**Streptomyces coelicolor SCO2237, Lyase [Q9ADI9]**

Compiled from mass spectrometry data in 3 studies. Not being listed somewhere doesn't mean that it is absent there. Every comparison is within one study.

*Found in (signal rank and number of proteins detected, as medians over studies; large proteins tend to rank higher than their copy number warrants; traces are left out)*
• cultured cells [rank 590 of 1900 (2 studies, 410 to 760)]

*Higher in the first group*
• atrA overexpression vs empty vector, both in scbA deletion strain, 27 h, in Streptomyces coelicolor A3(2) scbA deletion strains grown on solid 79NG medium: 1.8x (n=3)

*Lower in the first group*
• strain 2H1A vs wild type, in Streptomyces coelicolor colonies grown on SFM agar: 1.5x (n=3)
• strain 2H1I vs wild type, in Streptomyces coelicolor colonies grown on SFM agar: 2.2x (n=3)